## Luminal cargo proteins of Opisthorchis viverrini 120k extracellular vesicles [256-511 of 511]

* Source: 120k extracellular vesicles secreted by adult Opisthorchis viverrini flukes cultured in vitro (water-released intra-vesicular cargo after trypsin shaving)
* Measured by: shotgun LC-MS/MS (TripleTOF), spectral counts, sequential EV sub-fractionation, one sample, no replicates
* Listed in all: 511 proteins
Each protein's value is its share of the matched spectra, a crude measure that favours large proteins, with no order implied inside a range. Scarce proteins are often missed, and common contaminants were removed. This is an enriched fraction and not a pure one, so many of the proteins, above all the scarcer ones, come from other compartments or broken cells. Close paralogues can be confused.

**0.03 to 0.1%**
A0A074Z8C5 (Actin-related protein 2/3 complex subunit 5); A0A074ZF02 (SNF7 family protein); A0A075AAI3 (EF-hand domain-containing protein); DM9-2 (DM9-2); T265_00140 (Cytosolic fatty-acid binding proteins domain-containing protein); T265_00316 (UspA domain-containing protein); T265_00351 (VOC domain-containing protein); T265_00358 (ZZ-type domain-containing protein); T265_00531 (Nucleosome assembly protein); T265_00616 (Sorting nexin); T265_00664 (Protein kinase domain-containing protein); T265_00710 (Copper transport protein); T265_00847 (glutathione transferase); T265_01195 (GST N-terminal domain-containing protein); T265_01266 (N-acetyl-D-glucosamine kinase); T265_01327 (C-CAP/cofactor C-like domain-containing protein); T265_01525 (Dynein light chain); T265_01626 (Superoxide dismutase); T265_01694 (Peptidyl-prolyl cis-trans isomerase); T265_02272 (Reverse transcriptase domain-containing protein); T265_02296 (glutathione transferase).
T265_02379 (26S proteasome non-ATPase regulatory subunit 13); T265_02410 (RHO protein GDP dissociation inhibitor); T265_02511 (Mth938 domain-containing protein); T265_02738 (Tetraspanin family protein); T265_02762 (Tropomyosin); T265_02903 (Synaptobrevin); T265_02959 (Integrin alpha third immunoglobulin-like domain-containing protein); T265_03058 (protein-synthesizing GTPase); T265_03124 (Eukaryotic translation initiation factor 2 subunit 1); T265_03264 (Transmembrane 9 superfamily member); T265_03316 (Ras family protein); T265_03429 (ADF-H domain-containing protein); T265_03430 (Importin subunit alpha); T265_03493 (Receptor expression-enhancing protein); T265_03529 (CWH43-like N-terminal domain-containing protein); T265_03906 (F-actin-capping protein subunit alpha); T265_03975 (Integrin alpha-2 domain-containing protein); T265_04162 (Metallo-beta-lactamase domain-containing protein); T265_04251 (Flotillin C-terminal domain-containing protein); T265_04269 (RRM domain-containing protein); T265_04415 (UV excision repair protein RAD23).
T265_04513 (Peptidase A2 domain-containing protein); T265_04520 (Ras family protein); T265_04879 (Peptidase family M13); T265_05082 (Multifunctional fusion protein); T265_05196 (ADP-ribosylation factor family protein); T265_05296 (beta-N-acetylhexosaminidase); T265_05363 (transketolase); T265_05685 (Ras family protein); T265_05906 (EF-hand domain-containing protein); T265_05907 (Uncharacterized protein); T265_05949 (Calpain family cysteine protease); T265_06287 (Uncharacterized protein); T265_06456 (Protein kinase C); T265_06485 (J domain-containing protein); T265_06506 (Oxidoreductase, short chain dehydrogenase/reductase family protein); T265_06723 (V-type proton ATPase subunit C); T265_06884 (EF-hand domain-containing protein); T265_06943 (EGF-like domain-containing protein); T265_07075 (Tetraspanin); T265_07089 (EGF-like domain protein); T265_07149 (C2 domain-containing protein).
T265_07205 (Uncharacterized protein); T265_07340 (EGF-like domain-containing protein); T265_07435 (6-phosphogluconate dehydrogenase, decarboxylating); T265_07464 (TMS membrane protein/tumor differentially expressed protein); T265_07708 (Transporter, major facilitator family protein); T265_07758 (Thioredoxin); T265_08136 (FERM domain-containing protein); T265_08214 (Actin); T265_08274 (MSP domain-containing protein); T265_08303 (CD36 family protein); T265_08387 (Uncharacterized protein); T265_08870 (Cytosol aminopeptidase domain-containing protein); T265_08924 (Glycogen [starch] synthase); T265_08936 (acid phosphatase); T265_09068 (Cytochrome b561 domain-containing protein); T265_09082 (Protein MON2 homolog); T265_09389 (Anaphase-promoting complex subunit 2); T265_09507 (C2 domain-containing protein); T265_09618 (SNF7 family protein); T265_09699 (Ras family protein); T265_09744 (Proteasome subunit beta).
T265_09880 (T-complex protein 1 subunit epsilon); T265_09909 (Translation initiation factor 5A C-terminal domain-containing protein); T265_10376 (GRAM domain-containing protein); T265_10701 (F-BAR domain-containing protein); T265_10835 (Proteasome subunit beta type-2); T265_11016 (TATA-binding protein interacting (TIP20) domain-containing protein); T265_11024 (Desmoplakin SH3 domain-containing protein); T265_11055 (EF-hand domain-containing protein); T265_11216 (Translationally-controlled tumor protein homolog); T265_11239 (SHSP domain-containing protein); T265_11483 (Chloride intracellular channel exc-4); T265_11635 (Coronin); T265_11881 (Carbonic anhydrase 6); T265_12551 (Sodium/potassium-transporting ATPase subunit alpha); T265_12804 (Snake toxin/toxin-like domain-containing protein); T265_12809 (Dynein light chain); T265_12865 (Ribosome maturation protein SBDS); T265_12952 (Trematode PH-like domain-containing protein); T265_13026 (UDP-glucose 4-epimerase); T265_13130 (Phosphoglycerate mutase); T265_13181 (Uncharacterized protein).
T265_13202 (EGF-like domain-containing protein); T265_13240 (Tetratricopeptide repeat protein 39B); T265_13256 (protein kinase C); T265_13367 (ABC transporter, ATP-binding protein); T265_13487 (Aldehyde dehydrogenase domain-containing protein); T265_13575 (Ras family protein); T265_13704 (EF-hand domain-containing protein); T265_13708 (Amino acid transporter transmembrane domain-containing protein); T265_13907 (Oxidoreductase, short chain dehydrogenase/reductase family protein); T265_14106 (Ras family protein); T265_14251 (Tubulin beta chain); T265_14336 (Uncharacterized protein); T265_14555 (Trematode PH-like domain-containing protein); T265_14591 (EF-hand domain-containing protein); T265_14719 (Ras family protein); T265_14849 (Asparagine--tRNA ligase, cytoplasmic); T265_15233 (Pyruvate kinase); T265_15320 (Actin); T265_15374 (Alpha-1,4 glucan phosphorylase); T265_15462 (Ig-like domain-containing protein); T265_15648 (Uncharacterized protein).
T265_15799 (Ras family protein); tsp2a (Tetraspanin); X801_00199 (Tubulin alpha chain); X801_00351 (Uncharacterized protein); X801_00428 (MFS transporter, SP family); X801_00850 (Uncharacterized protein); X801_00854 (Cystatin domain protein); X801_01014 (Urocanate hydratase); X801_01051 (von Willebrand factor type A domain protein); X801_01433 (UPF0506 domain-containing protein); X801_01679 (FERM central domain protein); X801_01847 (Peptidase M60 domain-containing protein); X801_01970 (DJ-1 family protein); X801_02178 (Putative Cys-rich domain protein); X801_02218 (Dynein light chain type 1); X801_02529 (Uncharacterized protein); X801_02621 (Uncharacterized protein); X801_02719 (Ferritin); X801_03292 (Guanine nucleotide-binding protein G(s) subunit alpha); X801_03366 (Transporter, major facilitator family protein); X801_03397 (Phospholipid scramblase).
X801_03414 (Fructose-bisphosphate aldolase); X801_03513 (EF hand); X801_03768 (Uncharacterized protein); X801_03839 (1,4-alpha-glucan branching enzyme); X801_04070 (CRAL-TRIO domain-containing protein); X801_04072 (PDZ/DHR/GLGF domain protein); X801_04584 (Large ribosomal subunit protein uL18); X801_04898 (Calponin-homology (CH) domain-containing protein); X801_05023 (GDA1/CD39 family protein); X801_05071 (Tetratricopeptide repeat protein); X801_05224 (Rab GDP dissociation inhibitor); X801_05974 (Cyclin ccl1); X801_06002 (Dynein light chain type 1); X801_06034 (Inorganic pyrophosphatase); X801_06051 (Oxidoreductase, FAD-binding protein); X801_06202 (EF hand); X801_06253 (EF hand); X801_06283 (Lethal giant larvae homologue 2 domain-containing protein); X801_06452 (Arp2/3 complex 34 kDa subunit); X801_06555 (Glutathione transferase); X801_06706 (SNARE domain protein).
X801_07002 (DnaJ domain protein); X801_07036 (Ig-like domain-containing protein); X801_07175 (Kinase domain protein); X801_07244 (Papain family cysteine protease); X801_07266 (Ras-related protein Rab-25); X801_07402 (Lipocalin / cytosolic fatty-acid binding protein); X801_07479 (Transaldolase); X801_07799 (TLDc domain-containing protein); X801_08266 (Small ribosomal subunit protein RACK1); X801_08385 (NAC domain protein); X801_08649 (Serpin B6 domain protein); X801_08682 (CDC50 family protein, LEM3 family); X801_08710 (Charged multivesicular body protein 5); X801_08945 (Ras family protein); X801_08977 (Proteasome subunit beta); X801_08988 (Oxidoreductase, aldo/keto reductase family protein); X801_09070 (SNF7 family protein); X801_09630 (C2 domain-containing protein); X801_09639 (WD domain, G-beta repeat protein); X801_09648 (Triosephosphate isomerase); X801_09685 (Putative chaperone protein DnaK).
X801_09711 (Ras family protein); X801_09828 (Proteasome/cyclosome repeat protein); X801_10504 (proteasome endopeptidase complex); X801_10603 (T-complex protein 1 subunit alpha); X801_10805 (ZU5 domain protein).

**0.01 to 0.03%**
A0A074Z4N1 (Lissencephaly-1 homolog); A0A6C0NKS2 (thioredoxin-disulfide reductase (NADPH)); FABP (Fatty acid binding protein); T265_00095 (ADP-ribosylation factor family protein); T265_00672 (dihydropyrimidinase); T265_00936 (Lysosome-associated membrane glycoprotein); T265_01476 (Dynein light chain); T265_01567 (Glutamate dehydrogenase); T265_02085 (long-chain-fatty-acid--CoA ligase); T265_02254 (C2 domain-containing protein); T265_02349 (Uncharacterized protein); T265_02414 (UBC core domain-containing protein); T265_02516 (FYVE-type domain-containing protein); T265_02944 (Uncharacterized protein); T265_03320 (palmitoyl-protein hydrolase); T265_05089 (F-actin-capping protein subunit beta); T265_05208 (Developmentally-regulated GTP-binding protein 1); T265_05466 (Malate dehydrogenase); T265_06504 (Uncharacterized protein); T265_06571 (UPAR/Ly6 domain-containing protein); T265_06755 (WH1 domain protein); T265_07367 (UPF0506 domain-containing protein); T265_07561 (Uncharacterized protein); T265_07711 (VHS domain-containing protein); T265_08022 (Uncharacterized protein).
T265_09337 (Dipeptidyl peptidase 3); T265_09546 (Adenine phosphoribosyltransferase); T265_09672 (Aminopeptidase); T265_09883 (phosphoglucomutase (alpha-D-glucose-1,6-bisphosphate-dependent)); T265_10111 (SCP domain-containing protein); T265_10649 (non-specific serine/threonine protein kinase); T265_10713 (Phospholipid-transporting ATPase); T265_12433 (Papain family cysteine protease); T265_12547 (HAD superfamily hydrolase, 5'-nucleotidase); T265_12580 (Uncharacterized protein); T265_12666 (Ras family protein); T265_13886 (Transmembrane protein); T265_13942 (Peptidase S1 domain-containing protein); T265_14125 (ADP-ribosylation factor); T265_15368 (Alpha-mannosidase); X801_00797 (LIM domain protein); X801_01486 (S-(hydroxymethyl)glutathione dehydrogenase); X801_02219 (Dynein light chain type 1); X801_02296 (PCI domain protein); X801_03297 (Alpha-galactosidase); X801_03679 (phospholipase D); X801_04308 (FH2 domain-containing protein); X801_04587 (Ras family protein); X801_05605 (PX domain protein); X801_06440 (ADP-ribosylation factor 6).
X801_06465 (Proteasome subunit beta type-3); X801_07999 (Tetraspanin family protein); X801_08363 (Protein disulfide-isomerase domain protein); X801_08410 (Ras family protein); X801_09258 (histidine--tRNA ligase); X801_09458 (Multicatalytic endopeptidase domain protein); X801_09713 (Uncharacterized protein); X801_10063 (Putative N(G),N(G)-dimethylarginine dimethylaminohydrolase 1); X801_10715 (PCI domain protein); X801_10753 (Leucine Rich repeat-containing domain protein); X801_10834 (Uncharacterized protein); X801_10863 (Coatomer subunit alpha).